## Homo sapiens KBTBD3 Kelch repeat and BTB domain-containing protein 3

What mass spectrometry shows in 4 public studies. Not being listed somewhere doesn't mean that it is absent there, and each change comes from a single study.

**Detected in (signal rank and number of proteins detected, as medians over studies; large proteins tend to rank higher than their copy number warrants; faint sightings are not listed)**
* OVCAR-8 cells | no. 420 of 6000 (1 study)
* NCI-H292 cells | no. 2500 of 6000 (1 study)
* temporal cortex | no. 2800 of 5300 (1 study)
* prefrontal cortex | no. 5000 of 8500 (1 study)